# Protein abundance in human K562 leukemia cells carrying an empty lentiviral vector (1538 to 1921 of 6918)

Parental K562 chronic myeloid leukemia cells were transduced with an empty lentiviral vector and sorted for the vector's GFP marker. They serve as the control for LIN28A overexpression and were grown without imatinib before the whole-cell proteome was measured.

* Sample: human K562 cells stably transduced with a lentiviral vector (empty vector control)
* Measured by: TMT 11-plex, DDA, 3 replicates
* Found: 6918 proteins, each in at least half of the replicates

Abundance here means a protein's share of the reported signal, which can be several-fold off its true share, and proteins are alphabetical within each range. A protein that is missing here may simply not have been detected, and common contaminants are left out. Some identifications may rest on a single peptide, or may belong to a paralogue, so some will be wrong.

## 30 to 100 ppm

| Gene name | Protein |
| --- | --- |
| AAAS | Aladin |
| AATF | Protein AATF |
| ABCB10 | ATP-binding cassette sub-family B member 10, mitochondrial |
| ABCD3 | ATP-binding cassette sub-family D member 3 |
| ABI1 | Abl interactor 1 |
| ACO1 | Cytoplasmic aconitate hydratase |
| ACOX1 | Peroxisomal acyl-coenzyme A oxidase 1 |
| ACP1 | Low molecular weight phosphotyrosine protein phosphatase |
| ACTR1A | Alpha-centractin |
| ACTR3 | Actin-related protein 3 |
| ACYP1 | Acylphosphatase-1 |
| AGFG1 | Arf-GAP domain and FG repeat-containing protein 1 |
| AGL | Glycogen debranching enzyme |
| AGO2 | Protein argonaute-2 |
| AHCYL1 | S-adenosylhomocysteine hydrolase-like protein 1 |
| AK1 | Adenylate kinase isoenzyme 1 |
| ALDH1B1 | Aldehyde dehydrogenase X, mitochondrial |
| ALDH5A1 | Succinate-semialdehyde dehydrogenase, mitochondrial |
| AP1M1 | AP-1 complex subunit mu-1 |
| AP3M1 | AP-3 complex subunit mu-1 |
| AP3S1 | AP-3 complex subunit sigma-1 |
| APOBEC3B | DNA dC->dU-editing enzyme APOBEC-3B |
| APOE | Apolipoprotein E |
| ARFGAP2 | ADP-ribosylation factor GTPase-activating protein 2 |
| ARG2 | Arginase-2, mitochondrial |
| ARHGEF1 | Rho guanine nucleotide exchange factor 1 |
| ARL6IP1 | ADP-ribosylation factor-like protein 6-interacting protein 1 |
| ARL8B | ADP-ribosylation factor-like protein 8B |
| ARMC1 | Armadillo repeat-containing protein 1 |
| ATP5F1E | ATP synthase F(1) complex subunit epsilon, mitochondrial |
| ATP6AP1 | V-type proton ATPase subunit S1 |
| ATP6V0A1 | V-type proton ATPase 116 kDa subunit a 1 |
| ATP6V1H | V-type proton ATPase subunit H |
| BCCIP | BRCA2 and CDKN1A-interacting protein |
| BRD4 | Bromodomain-containing protein 4 |
| BROX | BRO1 domain-containing protein BROX |
| C1orf167 | Uncharacterized protein C1orf167 |
| C9orf78 | Splicing factor C9orf78 |
| CA8 | Carbonic anhydrase-related protein |
| CARHSP1 | Calcium-regulated heat-stable protein 1 |
| CASP6 | Caspase-6 |
| CCDC47 | PAT complex subunit CCDC47 |
| CCDC6 | Coiled-coil domain-containing protein 6 |
| CCDC86 | Coiled-coil domain-containing protein 86 |
| CCNA2 | Cyclin-A2 |
| CD47 | Leukocyte surface antigen CD47 |
| CDC23 | Cell division cycle protein 23 homolog |
| CDC42EP4 | Cdc42 effector protein 4 |
| CDK5RAP3 | CDK5 regulatory subunit-associated protein 3 |
| CEBPZ | CCAAT/enhancer-binding protein zeta |
| CHD1L | Chromodomain-helicase-DNA-binding protein 1-like |
| CHID1 | Chitinase domain-containing protein 1 |
| CHMP1A | Charged multivesicular body protein 1a |
| CHMP2A | Charged multivesicular body protein 2a |
| CHP1 | Calcineurin B homologous protein 1 |
| CISD1 | CDGSH iron-sulfur domain-containing protein 1 |
| CLIC2 | Chloride intracellular channel protein 2 |
| CLPP | ATP-dependent Clp protease proteolytic subunit, mitochondrial |
| CLPTM1 | Putative lipid scramblase CLPTM1 |
| CLPX | ATP-dependent clpX-like chaperone, mitochondrial |
| CNPY2 | Protein canopy homolog 2 |
| COPG1 | Coatomer subunit gamma-1 |
| COPS8 | COP9 signalosome complex subunit 8 |
| CPSF6 | Cleavage and polyadenylation specificity factor subunit 6 |
| CSNK1A1 | Casein kinase I isoform alpha |
| CSTF1 | Cleavage stimulation factor subunit 1 |
| CSTF2 | Cleavage stimulation factor subunit 2 |
| CTR9 | RNA polymerase-associated protein CTR9 homolog |
| CTSA | Lysosomal protective protein |
| CTSB | Cathepsin B |
| CUL2 | Cullin-2 |
| CUL5 | Cullin-5 |
| CYB5B | Cytochrome b5 type B |
| CZIB | CXXC motif containing zinc binding protein |
| DCAF7 | DDB1- and CUL4-associated factor 7 |
| DCTN3 | Dynactin subunit 3 |
| DDAH2 | Putative hydrolase DDAH2 |
| DDX24 | ATP-dependent RNA helicase DDX24 |
| DDX47 | Probable ATP-dependent RNA helicase DDX47 |
| DHCR7 | 7-dehydrocholesterol reductase |
| DIS3 | Exosome complex exonuclease RRP44 |
| DMXL1 | DmX-like protein 1 |
| DNAAF5 | Dynein axonemal assembly factor 5 |
| DNAJC11 | DnaJ homolog subfamily C member 11 |
| DNAJC2 | DnaJ homolog subfamily C member 2 |
| DR1 | Protein Dr1 |
| DSTN | Destrin |
| DTYMK | Thymidylate kinase |
| EEF1A2 | Elongation factor 1-alpha 2 |
| EI24 | Etoposide-induced protein 2.4 homolog |
| EIF2AK2 | Interferon-induced, double-stranded RNA-activated protein kinase |
| EIF2B2 | Translation initiation factor eIF2B subunit beta |
| EIF2B3 | Translation initiation factor eIF2B subunit gamma |
| ELAC2 | Zinc phosphodiesterase ELAC protein 2 |
| ELP3 | Elongator complex protein 3 |
| EMC1 | ER membrane protein complex subunit 1 |
| EPHX1 | Epoxide hydrolase 1 |
| EPHX2 | Bifunctional epoxide hydrolase 2 |
| EPS15 | Epidermal growth factor receptor substrate 15 |
| EXOSC1 | Exosome complex component CSL4 |
| EXOSC4 | Exosome complex component RRP41 |
| EXOSC7 | Exosome complex component RRP42 |
| FABP5 | Fatty acid-binding protein 5 |
| FAHD2A | Oxaloacetate tautomerase FAHD2A, mitochondrial |
| FAM3C | Protein FAM3C |
| FAM50A | Protein FAM50A |
| FBXL18 | F-box/LRR-repeat protein 18 |
| FECH | Ferrochelatase, mitochondrial |
| GALK1 | Galactokinase |
| GALNT2 | Polypeptide N-acetylgalactosaminyltransferase 2 |
| GATAD2A | Transcriptional repressor p66-alpha |
| GBA1 | Lysosomal acid glucosylceramidase |
| GNAI2 | Guanine nucleotide-binding protein G(i) subunit alpha-2 |
| GNB1L | Guanine nucleotide-binding protein subunit beta-like protein 1 |
| GNB2 | Guanine nucleotide-binding protein G(I)/G(S)/G(T) subunit beta-2 |
| GNG5 | Guanine nucleotide-binding protein G(I)/G(S)/G(O) subunit gamma-5 |
| GNL1 | Guanine nucleotide-binding protein-like 1 |
| GSE1 | Genetic suppressor element 1 |
| GTPBP10 | GTP-binding protein 10 |
| GUSB | Beta-glucuronidase |
| GYG1 | Glycogenin-1 |
| HBS1L | HBS1-like protein |
| HDAC1 | Histone deacetylase 1 |
| HINT2 | Adenosine 5'-monophosphoramidase HINT2 |
| HSD17B11 | Estradiol 17-beta-dehydrogenase 11 |
| HTATIP2 | Protein HTATIP2 |
| IDE | Insulin-degrading enzyme |
| IDH3G | Isocitrate dehydrogenase [NAD] subunit gamma, mitochondrial |
| IK | Protein Red |
| IMPA1 | Inositol monophosphatase 1 |
| IPO11 | Importin-11 |
| IREB2 | Iron-responsive element-binding protein 2 |
| KCMF1 | E3 ubiquitin-protein ligase KCMF1 |
| KIF11 | Kinesin-like protein KIF11 |
| KPNA6 | Importin subunit alpha-7 |
| KTN1 | Kinectin |
| LACTB2 | Endoribonuclease LACTB2 |
| LAMTOR1 | Ragulator complex protein LAMTOR1 |
| LARS2 | Leucine--tRNA ligase, mitochondrial |
| LAS1L | Ribosomal biogenesis protein LAS1L |
| LIG1 | DNA ligase 1 |
| LRBA | Lipopolysaccharide-responsive and beige-like anchor protein |
| LRRIQ1 | Leucine-rich repeat- and IQ domain-containing protein 1 |
| LSG1 | Large subunit GTPase 1 homolog |
| LTV1 | Protein LTV1 homolog |
| MAGED2 | Melanoma-associated antigen D2 |
| MAP1B | Microtubule-associated protein 1B |
| MAP1S | Microtubule-associated protein 1S |
| MAPRE3 | Microtubule-associated protein RP/EB family member 3 |
| MAT2B | Methionine adenosyltransferase 2 subunit beta |
| MBOAT7 | Membrane-bound acylglycerophosphatidylinositol O-acyltransferase MBOAT7 |
| MCCC2 | Methylcrotonoyl-CoA carboxylase beta chain, mitochondrial |
| MDN1 | Midasin |
| MEMO1 | Protein MEMO1 |
| METAP2 | Methionine aminopeptidase 2 |
| MLEC | Malectin |
| MOGS | Mannosyl-oligosaccharide glucosidase |
| MPHOSPH10 | U3 small nucleolar ribonucleoprotein protein MPP10 |
| MRPL1 | Large ribosomal subunit protein uL1m |
| MRPL14 | Large ribosomal subunit protein uL14m |
| MRPL37 | Large ribosomal subunit protein mL37 |
| MRPL40 | Large ribosomal subunit protein mL40 |
| MRPL46 | Large ribosomal subunit protein mL46 |
| MRPL48 | Large ribosomal subunit protein mL48 |
| MRPS2 | Small ribosomal subunit protein uS2m |
| MRPS22 | Small ribosomal subunit protein mS22 |
| MRPS28 | Small ribosomal subunit protein bS1m |
| MRPS31 | Small ribosomal subunit protein mS31 |
| MRPS9 | Small ribosomal subunit protein uS9m |
| MTOR | Serine/threonine-protein kinase mTOR |
| MTX1 | Metaxin-1 |
| NAA25 | N-alpha-acetyltransferase 25, NatB auxiliary subunit |
| NAPA | Alpha-soluble NSF attachment protein |
| NARS2 | Asparaginyl-tRNA synthetase |
| NBAS | NBAS subunit of NRZ tethering complex |
| NCAPG | Condensin complex subunit 3 |
| NCLN | BOS complex subunit NCLN |
| NDUFA12 | NADH dehydrogenase [ubiquinone] 1 alpha subcomplex subunit 12 |
| NDUFS3 | NADH dehydrogenase [ubiquinone] iron-sulfur protein 3, mitochondrial |
| NDUFV2 | NADH dehydrogenase [ubiquinone] flavoprotein 2, mitochondrial |
| NFATC1 | Nuclear factor of activated T-cells, cytoplasmic 1 |
| NFS1 | Cysteine desulfurase |
| NFU1 | NFU1 iron-sulfur cluster scaffold homolog, mitochondrial |
| NIP7 | 60S ribosome subunit biogenesis protein NIP7 homolog |
| NME7 | Nucleoside diphosphate kinase homolog 7 |
| NOC4L | Nucleolar complex protein 4 homolog |
| NOL11 | Nucleolar protein 11 |
| NOL9 | Polynucleotide 5'-hydroxyl-kinase NOL9 |
| NOP14 | Nucleolar protein 14 |
| NQO2 | Ribosyldihydronicotinamide dehydrogenase [quinone] |
| NSF | Vesicle-fusing ATPase |
| NSUN5 | 28S rRNA (cytosine-C(5))-methyltransferase |
| NT5C | 5'(3')-deoxyribonucleotidase, cytosolic type |
| NUDCD2 | NudC domain-containing protein 2 |
| NUDT3 | Diphosphoinositol polyphosphate phosphohydrolase 1 |
| NUP37 | Nucleoporin Nup37 |
| NUP43 | Nucleoporin Nup43 |
| NUP50 | Nuclear pore complex protein Nup50 |
| NUP54 | Nucleoporin p54 |
| OCRL | Inositol polyphosphate 5-phosphatase OCRL |
| OGDH | 2-oxoglutarate dehydrogenase complex component E1 |
| OGT | UDP-N-acetylglucosamine--peptide N-acetylglucosaminyltransferase 110 kDa subunit |
| ORC4 | Origin recognition complex subunit 4 |
| OXA1L | Mitochondrial inner membrane protein OXA1L |
| PAGE5 | P antigen family member 5 |
| PAIP1 | Polyadenylate-binding protein-interacting protein 1 |
| PAPSS1 | Bifunctional 3'-phosphoadenosine 5'-phosphosulfate synthase 1 |
| PCK2 | Phosphoenolpyruvate carboxykinase [GTP], mitochondrial |
| PCYT2 | Ethanolamine-phosphate cytidylyltransferase |
| PDCL3 | Phosducin-like protein 3 |
| PFKM | ATP-dependent 6-phosphofructokinase, muscle type |
| PGP | Glycerol-3-phosphate phosphatase |
| PIN1 | Peptidyl-prolyl cis-trans isomerase NIMA-interacting 1 |
| PIP4K2C | Phosphatidylinositol 5-phosphate 4-kinase type-2 gamma |
| PITRM1 | Presequence protease, mitochondrial |
| PKN1 | Serine/threonine-protein kinase N1 |
| PLD3 | 5'-3' exonuclease PLD3 |
| PLK1 | Serine/threonine-protein kinase PLK1 |
| PLOD3 | Multifunctional procollagen lysine hydroxylase and glycosyltransferase LH3 |
| POLD1 | DNA polymerase delta catalytic subunit |
| POLR1A | DNA-directed RNA polymerase I subunit RPA1 |
| POLR2E | DNA-directed RNA polymerases I, II, and III subunit RPABC1 |
| POLR2G | DNA-directed RNA polymerase II subunit RPB7 |
| POLR2H | DNA-directed RNA polymerases I, II, and III subunit RPABC3 |
| PPA2 | Inorganic pyrophosphatase 2, mitochondrial |
| PPIE | Peptidyl-prolyl cis-trans isomerase E |
| PPIL1 | Peptidyl-prolyl cis-trans isomerase-like 1 |
| PPP1CB | Serine/threonine-protein phosphatase PP1-beta catalytic subunit |
| PPP1R8 | Nuclear inhibitor of protein phosphatase 1 |
| PPP2R5A | Serine/threonine-protein phosphatase 2A 56 kDa regulatory subunit alpha isoform |
| PPP3CA | Protein phosphatase 3 catalytic subunit alpha |
| PPP6R3 | Serine/threonine-protein phosphatase 6 regulatory subunit 3 |
| PRIM1 | DNA primase small subunit |
| PRKRA | Interferon-inducible double-stranded RNA-dependent protein kinase activator A |
| PRP4K | Serine/threonine-protein kinase PRP4 homolog |
| PRPF3 | U4/U6 small nuclear ribonucleoprotein Prp3 |
| PRPSAP2 | Phosphoribosyl pyrophosphate synthase-associated protein 2 |
| PRRC2A | Protein PRRC2A |
| PRRC2C | Protein PRRC2C |
| PSAP | Prosaposin |
| PSMB2 | Proteasome subunit beta type-2 |
| PSMB7 | Proteasome subunit beta type-7 |
| PSME3IP1 | PSME3-interacting protein |
| PSMF1 | Proteasome inhibitor PI31 subunit |
| PSPH | Phosphoserine phosphatase |
| PTP4A2 | Protein tyrosine phosphatase type IVA 2 |
| PTPN23 | Tyrosine-protein phosphatase non-receptor type 23 |
| PTPRC | Receptor-type tyrosine-protein phosphatase C |
| PUM3 | Pumilio homolog 3 |
| PURA | Transcriptional activator protein Pur-alpha |
| PUS1 | Pseudouridylate synthase 1 homolog |
| PYCARD | Apoptosis-associated speck-like protein containing a CARD |
| PYGB | Glycogen phosphorylase, brain form |
| PYGL | Glycogen phosphorylase, liver form |
| RAB11B | Ras-related protein Rab-11B |
| RAB1B | Ras-related protein Rab-1B |
| RAB32 | Ras-related protein Rab-32 |
| RAB3GAP2 | Rab3 GTPase-activating protein non-catalytic subunit |
| RAC1 | Ras-related C3 botulinum toxin substrate 1 |
| RAE1 | mRNA export factor RAE1 |
| RALA | Ras-related protein Ral-A |
| RALB | Ras-related protein Ral-B |
| RBIS | Ribosomal biogenesis factor |
| RCOR1 | REST corepressor 1 |
| RDH11 | Retinol dehydrogenase 11 |
| RMDN1 | Regulator of microtubule dynamics protein 1 |
| RMDN3 | Regulator of microtubule dynamics protein 3 |
| RNASET2 | Ribonuclease T2 |
| RNF114 | E3 ubiquitin-protein ligase RNF114 |
| RPA3 | Replication protein A 14 kDa subunit |
| RPAP3 | RNA polymerase II-associated protein 3 |
| RPP30 | Ribonuclease P protein subunit p30 |
| RPRD1B | Regulation of nuclear pre-mRNA domain-containing protein 1B |
| RPS29 | Small ribosomal subunit protein uS14 |
| RPS6KA1 | Ribosomal protein S6 kinase alpha-1 |
| RRP1 | Ribosomal RNA processing protein 1 homolog A |
| RRP1B | Ribosomal RNA processing protein 1 homolog B |
| RSU1 | Ras suppressor protein 1 |
| SART1 | U4/U6.U5 tri-snRNP-associated protein 1 |
| SCAMP2 | Secretory carrier-associated membrane protein 2 |
| SCCPDH | Saccharopine dehydrogenase-like oxidoreductase |
| SCO1 | Protein SCO1 homolog, mitochondrial |
| SCP2 | Sterol carrier protein 2 |
| SDAD1 | Protein SDA1 homolog |
| SEC62 | Translocation protein SEC62 |
| SEPHS1 | Selenide, water dikinase 1 |
| SF3B6 | Splicing factor 3B subunit 6 |
| SH3BGRL3 | SH3 domain-binding glutamic acid-rich-like protein 3 |
| SH3GL1 | Endophilin-A2 |
| SH3GLB2 | Endophilin-B2 |
| SHMT1 | Serine hydroxymethyltransferase, cytosolic |
| SHQ1 | Protein SHQ1 homolog |
| SLC2A1 | Solute carrier family 2, facilitated glucose transporter member 1 |
| SLC4A1AP | Kanadaptin |
| SLC7A5 | Large neutral amino acids transporter small subunit 1 |
| SLTM | SAFB-like transcription modulator |
| SMARCE1 | SWI/SNF-related matrix-associated actin-dependent regulator of chromatin subfamily E member 1 |
| SMIM12 | Small integral membrane protein 12 |
| SMNDC1 | Survival of motor neuron-related-splicing factor 30 |
| SNRPB2 | U2 small nuclear ribonucleoprotein B'' |
| SNW1 | SNW domain-containing protein 1 |
| SNX12 | Sorting nexin-12 |
| SNX9 | Sorting nexin-9 |
| SPAG9 | C-Jun-amino-terminal kinase-interacting protein 4 |
| SPCS3 | Signal peptidase complex subunit 3 |
| SPEN | Msx2-interacting protein |
| SPTA1 | Spectrin alpha chain, erythrocytic 1 |
| SPTAN1 | Spectrin alpha chain, non-erythrocytic 1 |
| SRSF10 | Serine/arginine-rich splicing factor 10 |
| SRSF11 | Serine/arginine-rich splicing factor 11 |
| SRSF5 | Serine/arginine-rich splicing factor 5 |
| STAM | Signal transducing adapter molecule 1 |
| STAT1 | Signal transducer and activator of transcription 1-alpha/beta |
| STAT6 | Signal transducer and activator of transcription 6 |
| STX4 | Syntaxin-4 |
| STX7 | Syntaxin-7 |
| STXBP3 | Syntaxin-binding protein 3 |
| SUCLA2 | Succinate--CoA ligase [ADP-forming] subunit beta, mitochondrial |
| SUMO2 | Small ubiquitin-related modifier 2 |
| SUPT4H1 | Transcription elongation factor SPT4 |
| SUPV3L1 | ATP-dependent RNA helicase SUPV3L1, mitochondrial |
| SURF4 | Surfeit locus protein 4 |
| SYPL1 | Synaptophysin-like protein 1 |
| TBL1XR1 | F-box-like/WD repeat-containing protein TBL1XR1 |
| TBL2 | Transducin beta-like protein 2 |
| TBL3 | Transducin beta-like protein 3 |
| TES | Testin |
| TFIP11 | Tuftelin-interacting protein 11 |
| THOC1 | THO complex subunit 1 |
| THOC5 | THO complex subunit 5 |
| THOC6 | THO complex subunit 6 |
| TM9SF2 | Transmembrane 9 superfamily member 2 |
| TMEM214 | Transmembrane protein 214 |
| TMEM43 | Transmembrane protein 43 |
| TNRC6B | Trinucleotide repeat-containing gene 6B protein |
| TOMM34 | Mitochondrial import receptor subunit TOM34 |
| TPX2 | Targeting protein for Xklp2 |
| TRAPPC3 | Trafficking protein particle complex subunit 3 |
| TRAPPC4 | Trafficking protein particle complex subunit 4 |
| TRIP6 | Thyroid receptor-interacting protein 6 |
| TRMT1 | tRNA (guanine(26)-N(2))-dimethyltransferase |
| TRNT1 | CCA tRNA nucleotidyltransferase 1, mitochondrial |
| TTC4 | Tetratricopeptide repeat protein 4 |
| TTLL12 | Tubulin--tyrosine ligase-like protein 12 |
| TUBB2A | Tubulin beta-2A chain |
| TUBB6 | Tubulin beta-6 chain |
| TUSC3 | Dolichyl-diphosphooligosaccharide--protein glycosyltransferase subunit TUSC3 |
| TXNDC9 | Thioredoxin domain-containing protein 9 |
| TXNL4A | Thioredoxin-like protein 4A |
| UBE2S | Ubiquitin-conjugating enzyme E2 S |
| UBE2T | Ubiquitin-conjugating enzyme E2 T |
| UBQLN4 | Ubiquilin-4 |
| UBTF | Nucleolar transcription factor 1 |
| UBXN1 | UBX domain-containing protein 1 |
| UBXN4 | UBX domain-containing protein 4 |
| UBXN7 | UBX domain-containing protein 7 |
| UFC1 | Ubiquitin-fold modifier-conjugating enzyme 1 |
| UFL1 | E3 UFM1-protein ligase 1 |
| UNC13D | Protein unc-13 homolog D |
| UTP15 | U3 small nucleolar RNA-associated protein 15 homolog |
| UTP18 | U3 small nucleolar RNA-associated protein 18 homolog |
| UTP20 | Small subunit processome component 20 homolog |
| VAMP7 | Vesicle-associated membrane protein 7 |
| VIRMA | Protein virilizer homolog |
| VKORC1L1 | Vitamin K epoxide reductase complex subunit 1-like protein 1 |
| WASHC1 | WASH complex subunit 1 |
| WBP11 | WW domain-binding protein 11 |
| WDR18 | WD repeat-containing protein 18 |
| WDR26 | WD repeat-containing protein 26 |
| WDR44 | WD repeat-containing protein 44 |
| WDR46 | WD repeat-containing protein 46 |
| WDR5 | WD repeat-containing protein 5 |
| WDR75 | WD repeat-containing protein 75 |
| XPO6 | Exportin-6 |
| XRN2 | 5'-3' exoribonuclease 2 |
| YARS2 | Tyrosine--tRNA ligase, mitochondrial |
| YIPF5 | Protein YIPF5 |
| YME1L1 | ATP-dependent zinc metalloprotease YME1L1 |
| YTHDF2 | YTH domain-containing family protein 2 |
| ZC3H18 | Zinc finger CCCH domain-containing protein 18 |
| ZNF326 | DBIRD complex subunit ZNF326 |
| ZNF638 | Zinc finger protein 638 |
| ZNHIT6 | Box C/D snoRNA protein 1 |
| ZRANB2 | Zinc finger Ran-binding domain-containing protein 2 |